RPL27A, Large ribosomal subunit protein eL27A, Saccharomyces cerevisiae [P0C2H6]

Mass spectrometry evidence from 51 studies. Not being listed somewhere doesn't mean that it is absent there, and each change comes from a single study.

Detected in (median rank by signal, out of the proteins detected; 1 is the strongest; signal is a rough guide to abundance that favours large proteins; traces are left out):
- cultured cells — rank 94 of 3200 (39 studies, middle half 58 to 160)
- yeast bread (Triticum aestivum with Saccharomyces cerevisiae) — rank 360 of 1400 (1 study)

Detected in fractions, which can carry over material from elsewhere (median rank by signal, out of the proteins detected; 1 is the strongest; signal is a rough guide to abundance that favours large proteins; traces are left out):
- cultured cells, nucleus — rank 54 of 3400 (1 study)
- cultured cells, carbonate-washed membranes — rank 82 of 2900 (1 study)
- cultured cells, ribosomes — rank 82 of 1900 (1 study)
- cultured cells, crude membranes — rank 160 of 3500 (1 study)
- cultured cells, chromatin — rank 200 of 4300 (2 studies, 100 to 290)
- cultured cells, vacuoles — rank 330 of 2000 (1 study)
- cultured cells, vacuolar membrane — rank 500 of 2600 (1 study)

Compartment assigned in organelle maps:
- ribosome — yeast cells

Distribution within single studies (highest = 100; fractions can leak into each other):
- fractions of cultured cells: carbonate-washed membranes 100, crude membranes 63, whole 28, ER membranes, Rtn1 immunoisolation 18
- fractions of cultured cells: 100 kDa filter retentate 100, 50 kDa filter retentate 2, 30 kDa filter retentate 1

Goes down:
- prior heat shock vs no heat shock, 1 h glucose starvation with antimycin A [haploid Saccharomyces cerevisiae cells grown in SCD medium]: 2.6-fold (n=4)

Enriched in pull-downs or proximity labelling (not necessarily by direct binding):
- Prp43-TAP pull-down vs untagged control pull-down [TAP pull-downs from Saccharomyces cerevisiae BY4741 cells grown in YPD]: 5.3-fold (n=4)